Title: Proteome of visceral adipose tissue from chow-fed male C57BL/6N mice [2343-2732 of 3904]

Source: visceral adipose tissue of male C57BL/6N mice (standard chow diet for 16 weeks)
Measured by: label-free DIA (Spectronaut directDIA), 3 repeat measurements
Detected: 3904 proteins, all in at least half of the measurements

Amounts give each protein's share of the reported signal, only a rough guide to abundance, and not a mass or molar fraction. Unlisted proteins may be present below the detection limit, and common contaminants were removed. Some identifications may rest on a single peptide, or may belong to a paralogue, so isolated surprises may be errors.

2343. Tpm2 | 24 ppm
2344. Pitpnb | 24 ppm
2345. Chordc1 | 24 ppm
2346. Pacsin3 | 24 ppm
2347. Rpa2 | 24 ppm
2348. Smad2 | 24 ppm
2349. Stim1 | 24 ppm
2350. Pfkm | 24 ppm
2351. Cimap1a | 24 ppm
2352. Evpl | 24 ppm
2353. Cpox | 24 ppm
2354. Kcmf1 | 24 ppm
2355. Map7d1 | 24 ppm
2356. Mkrn2 | 24 ppm
2357. Gart | 24 ppm
2358. Serpina10 | 24 ppm
2359. Ociad1 | 24 ppm
2360. Acad11 | 24 ppm
2361. Rwdd4 | 24 ppm
2362. Pdcd10 | 24 ppm
2363. Ssr4 | 24 ppm
2364. Pex5 | 24 ppm
2365. Jup | 24 ppm
2366. Tbc1d17 | 24 ppm
2367. Vac14 | 24 ppm
2368. Thoc6 | 24 ppm
2369. Pcmt1 | 24 ppm
2370. Agpat1 | 24 ppm
2371. Dek | 24 ppm
2372. Plin2 | 24 ppm
2373. Psmd1 | 24 ppm
2374. Pde12 | 24 ppm
2375. Pcyox1 | 24 ppm
2376. Tmx1 | 24 ppm
2377. Bag1 | 23 ppm
2378. Myo6 | 23 ppm
2379. Gaa | 23 ppm
2380. Cops7a | 23 ppm
2381. Dgat1 | 23 ppm
2382. Fis1 | 23 ppm
2383. Wbp11 | 23 ppm
2384. Pdk2 | 23 ppm
2385. Chlsn | 23 ppm
2386. Mpdu1 | 23 ppm
2387. Txndc9 | 23 ppm
2388. Micos10 | 23 ppm
2389. Hp1bp3 | 23 ppm
2390. Timm44 | 23 ppm
2391. Rps10 | 23 ppm
2392. Lars1 | 23 ppm
2393. Yipf3 | 23 ppm
2394. Nudt16 | 23 ppm
2395. Rrp9 | 23 ppm
2396. Cyrib | 23 ppm
2397. Rimoc1 | 23 ppm
2398. Numa1 | 23 ppm
2399. Camk1d | 23 ppm
2400. Psip1 | 23 ppm
2401. Tango2 | 23 ppm
2402. Papss1 | 23 ppm
2403. Phactr4 | 23 ppm
2404. Podn | 23 ppm
2405. Golga2 | 23 ppm
2406. Lman2l | 23 ppm
2407. Mrps31 | 23 ppm
2408. Pef1 | 23 ppm
2409. Serpind1 | 23 ppm
2410. Ap3b1 | 23 ppm
2411. Srp68 | 23 ppm
2412. Smap2 | 23 ppm
2413. Efl1 | 23 ppm
2414. Tmem120a | 23 ppm
2415. Ada | 23 ppm
2416. Afg3l2 | 23 ppm
2417. Cenpb | 23 ppm
2418. Osbpl9 | 23 ppm
2419. Trmt112 | 23 ppm
2420. Npepl1 | 23 ppm
2421. Prpf3 | 23 ppm
2422. Cdc123 | 22 ppm
2423. Yif1b | 22 ppm
2424. Igfals | 22 ppm
2425. Txnrd3 | 22 ppm
2426. Nae1 | 22 ppm
2427. Ckmt1 | 22 ppm
2428. Serpinb8 | 22 ppm
2429. Vps11 | 22 ppm
2430. Dab2ip | 22 ppm
2431. Fam114a1 | 22 ppm
2432. Usp10 | 22 ppm
2433. Usp47 | 22 ppm
2434. Pfkp | 22 ppm
2435. Dcaf7 | 22 ppm
2436. Sf3a3 | 22 ppm
2437. Ptpra | 22 ppm
2438. F11r | 22 ppm
2439. Diaph2 | 22 ppm
2440. Txlna | 22 ppm
2441. Tsn | 22 ppm
2442. Cobll1 | 22 ppm
2443. Prom1 | 22 ppm
2444. Tnip1 | 22 ppm
2445. Mybpc2 | 22 ppm
2446. Fmr1 | 22 ppm
2447. Nck2 | 22 ppm
2448. Pxdn | 22 ppm
2449. Hmgcs1 | 22 ppm
2450. Vps36 | 22 ppm
2451. Rab35 | 22 ppm
2452. Mif4gd | 22 ppm
2453. Stx8 | 22 ppm
2454. Il16 | 22 ppm
2455. Arf5 | 22 ppm
2456. Gpn1 | 22 ppm
2457. Ptprf | 22 ppm
2458. Pkp2 | 22 ppm
2459. Lrpprc | 22 ppm
2460. Atg7 | 22 ppm
2461. Sparc | 22 ppm
2462. Hcfc1 | 22 ppm
2463. Mrpl12 | 22 ppm
2464. Islr | 22 ppm
2465. Snrnp40 | 22 ppm
2466. Sypl1 | 22 ppm
2467. Arhgef1 | 22 ppm
2468. Unc119b | 22 ppm
2469. Rars1 | 22 ppm
2470. Ano10 | 22 ppm
2471. Esam | 22 ppm
2472. Eif4e | 22 ppm
2473. Lifr | 22 ppm
2474. Mpdz | 22 ppm
2475. Iqgap2 | 22 ppm
2476. Eci2 | 22 ppm
2477. Clip2 | 22 ppm
2478. Mfap1a | 22 ppm
2479. Rap1gds1 | 22 ppm
2480. Cd93 | 22 ppm
2481. Rragc | 22 ppm
2482. Ndufaf7 | 22 ppm
2483. Slc12a2 | 22 ppm
2484. Chkb | 22 ppm
2485. Os9 | 21 ppm
2486. Snrpa1 | 21 ppm
2487. Derl1 | 21 ppm
2488. Dnajc11 | 21 ppm
2489. Eepd1 | 21 ppm
2490. Nsf | 21 ppm
2491. Gcc2 | 21 ppm
2492. Eif3k | 21 ppm
2493. Col3a1 | 21 ppm
2494. Ergic1 | 21 ppm
2495. Hpd | 21 ppm
2496. Lmod1 | 21 ppm
2497. Fkbp7 | 21 ppm
2498. Nudt14 | 21 ppm
2499. Ndufb4 | 21 ppm
2500. Ciao2b | 21 ppm
2501. Lrp1b | 21 ppm
2502. Ube3a | 21 ppm
2503. Kyat3 | 21 ppm
2504. Arpc1a | 21 ppm
2505. Uck1 | 21 ppm
2506. Cdipt | 21 ppm
2507. Uros | 21 ppm
2508. Aprt | 21 ppm
2509. Map6 | 21 ppm
2510. Tmed5 | 21 ppm
2511. Sart1 | 21 ppm
2512. Pawr | 21 ppm
2513. Sf3b3 | 21 ppm
2514. Supt5h | 21 ppm
2515. Rdh14 | 21 ppm
2516. Add2 | 21 ppm
2517. Ykt6 | 21 ppm
2518. Impact | 21 ppm
2519. Nudt4 | 21 ppm
2520. Cma1 | 21 ppm
2521. Hectd1 | 21 ppm
2522. Snx4 | 21 ppm
2523. Syap1 | 21 ppm
2524. Sccpdh | 21 ppm
2525. Tnpo1 | 21 ppm
2526. Ctnna1 | 21 ppm
2527. Scly | 21 ppm
2528. Col6a6 | 21 ppm
2529. Lsm8 | 21 ppm
2530. Golph3 | 21 ppm
2531. Ncoa5 | 21 ppm
2532. Rab4b | 21 ppm
2533. Rab11fip5 | 21 ppm
2534. Colgalt1 | 21 ppm
2535. Lrrfip2 | 21 ppm
2536. Bloc1s5 | 21 ppm
2537. Maged1 | 21 ppm
2538. Lsp1 | 21 ppm
2539. Dpep2 | 21 ppm
2540. Cpne2 | 21 ppm
2541. Commd1 | 21 ppm
2542. Prps2 | 21 ppm
2543. Bcl2l13 | 21 ppm
2544. Scfd1 | 21 ppm
2545. Eps8 | 21 ppm
2546. Ppp1r13l | 21 ppm
2547. Ctbp2 | 21 ppm
2548. Ap3m1 | 20 ppm
2549. Letm1 | 20 ppm
2550. Mrc2 | 20 ppm
2551. Snw1 | 20 ppm
2552. Mpi | 20 ppm
2553. Fmo5 | 20 ppm
2554. Eif4a2 | 20 ppm
2555. Cdh1 | 20 ppm
2556. Bst2 | 20 ppm
2557. Stk4 | 20 ppm
2558. Tgfbr3 | 20 ppm
2559. Btnl9 | 20 ppm
2560. Appl2 | 20 ppm
2561. Scamp3 | 20 ppm
2562. Cd200 | 20 ppm
2563. Cops8 | 20 ppm
2564. Upf1 | 20 ppm
2565. Clint1 | 20 ppm
2566. Tdrd7 | 20 ppm
2567. Scyl1 | 20 ppm
2568. Ddx46 | 20 ppm
2569. Eif2s3x | 20 ppm
2570. Srl | 20 ppm
2571. Rnasel | 20 ppm
2572. Iars1 | 20 ppm
2573. Mfap4 | 20 ppm
2574. Mta2 | 20 ppm
2575. Lzic | 20 ppm
2576. Smarcc2 | 20 ppm
2577. Nudt13 | 20 ppm
2578. Psmb5 | 20 ppm
2579. Atxn10 | 20 ppm
2580. Mrpl39 | 20 ppm
2581. Psmd6 | 20 ppm
2582. Apoc1 | 20 ppm
2583. Cisd1 | 20 ppm
2584. Akap10 | 20 ppm
2585. Hmgb3 | 20 ppm
2586. Znf770 | 20 ppm
2587. Tmod4 | 20 ppm
2588. Fbxo41 | 20 ppm
2589. Baiap2 | 20 ppm
2590. Rangap1 | 20 ppm
2591. Pdk4 | 20 ppm
2592. Rock2 | 20 ppm
2593. Zc3h18 | 20 ppm
2594. Emc1 | 20 ppm
2595. Tmem192 | 20 ppm
2596. Ndufa5 | 20 ppm
2597. Nfkb1 | 20 ppm
2598. Vps16 | 20 ppm
2599. Stxbp2 | 20 ppm
2600. Vcan | 20 ppm
2601. Arih1 | 20 ppm
2602. Atad3a | 20 ppm
2603. Kpna4 | 20 ppm
2604. Itgam | 20 ppm
2605. Adgrg1 | 20 ppm
2606. Stxbp6 | 20 ppm
2607. P3h1 | 20 ppm
2608. Sirt5 | 20 ppm
2609. Gabarapl1 | 20 ppm
2610. Irf2bp2 | 20 ppm
2611. Igf2r | 20 ppm
2612. Hdac1 | 20 ppm
2613. Cbx5 | 20 ppm
2614. Hkdc1 | 20 ppm
2615. Srp9 | 20 ppm
2616. Tmod2 | 20 ppm
2617. Agpat3 | 19 ppm
2618. Ndufb5 | 19 ppm
2619. Ppie | 19 ppm
2620. Eif3l | 19 ppm
2621. Flad1 | 19 ppm
2622. Fcho2 | 19 ppm
2623. Spryd4 | 19 ppm
2624. Ldah | 19 ppm
2625. Izumo1 | 19 ppm
2626. Ppfibp1 | 19 ppm
2627. Egln1 | 19 ppm
2628. Cep170 | 19 ppm
2629. Septin5 | 19 ppm
2630. Smc1a | 19 ppm
2631. Slmap | 19 ppm
2632. Gmpr | 19 ppm
2633. Plcb3 | 19 ppm
2634. Gla | 19 ppm
2635. Smarcb1 | 19 ppm
2636. Shpk | 19 ppm
2637. Surf4 | 19 ppm
2638. Phyh | 19 ppm
2639. Ap1m1 | 19 ppm
2640. Gps1 | 19 ppm
2641. Arfip1 | 19 ppm
2642. Gcsh | 19 ppm
2643. Kpna6 | 19 ppm
2644. Cherp | 19 ppm
2645. Exosc6 | 19 ppm
2646. P04945 – Ig kappa chain V-VI region NQ2-6.1 | 19 ppm
2647. Uqcr10 | 19 ppm
2648. Cad | 19 ppm
2649. Cd44 | 19 ppm
2650. Zdhhc5 | 19 ppm
2651. Ncor1 | 19 ppm
2652. Cfap43 | 19 ppm
2653. Tbce | 19 ppm
2654. Aspa | 19 ppm
2655. Q8VE95 – UPF0598 protein C8orf82 homolog | 19 ppm
2656. Spata18 | 19 ppm
2657. Gatad2a | 19 ppm
2658. Selenoo | 19 ppm
2659. Hmox2 | 19 ppm
2660. Ctso | 19 ppm
2661. Gnpat | 19 ppm
2662. Gatad2b | 19 ppm
2663. Mpc2 | 19 ppm
2664. Agxt2 | 19 ppm
2665. Ighv1-84 | 19 ppm
2666. Slc25a35 | 19 ppm
2667. Cyth3 | 19 ppm
2668. Lgals2 | 19 ppm
2669. Pde3b | 19 ppm
2670. Ndufb9 | 19 ppm
2671. App | 19 ppm
2672. Fam136a | 19 ppm
2673. Atrx | 19 ppm
2674. Nexn | 18 ppm
2675. Creld2 | 18 ppm
2676. Timm9 | 18 ppm
2677. Gbp6 | 18 ppm
2678. Irf3 | 18 ppm
2679. Nup88 | 18 ppm
2680. Mia3 | 18 ppm
2681. Wdr44 | 18 ppm
2682. Gstt2 | 18 ppm
2683. Lss | 18 ppm
2684. Aldh1a3 | 18 ppm
2685. Abce1 | 18 ppm
2686. Sts | 18 ppm
2687. Irgc | 18 ppm
2688. Abhd16a | 18 ppm
2689. Slc25a1 | 18 ppm
2690. Svs5 | 18 ppm
2691. Tcerg1 | 18 ppm
2692. Syf2 | 18 ppm
2693. Usp15 | 18 ppm
2694. Ilf3 | 18 ppm
2695. Rap2c | 18 ppm
2696. Scarb1 | 18 ppm
2697. Wbp2 | 18 ppm
2698. Gimap4 | 18 ppm
2699. Lpgat1 | 18 ppm
2700. Gfm1 | 18 ppm
2701. Cert1 | 18 ppm
2702. Ndufa7 | 18 ppm
2703. Snx9 | 18 ppm
2704. Copz2 | 18 ppm
2705. Snrpc | 18 ppm
2706. Lgals9 | 18 ppm
2707. Mtx2 | 18 ppm
2708. Ipo9 | 18 ppm
2709. Acss2 | 18 ppm
2710. Rab3gap2 | 18 ppm
2711. Hspbp1 | 18 ppm
2712. Osbpl11 | 18 ppm
2713. Ivns1abp | 18 ppm
2714. Gnmt | 18 ppm
2715. Lipa | 18 ppm
2716. Uox | 18 ppm
2717. Stat5a | 18 ppm
2718. Ttc1 | 18 ppm
2719. P18528 – Ig heavy chain V region 6.96 | 18 ppm
2720. Sephs1 | 18 ppm
2721. Tbc1d15 | 18 ppm
2722. Spatc1 | 18 ppm
2723. Rbms2 | 18 ppm
2724. Gipc1 | 18 ppm
2725. Irgq | 18 ppm
2726. Wdr37 | 18 ppm
2727. Prg2 | 18 ppm
2728. Mgst3 | 18 ppm
2729. Dnajc9 | 18 ppm
2730. Snx27 | 18 ppm
2731. Isy1 | 18 ppm
2732. Poldip3 | 18 ppm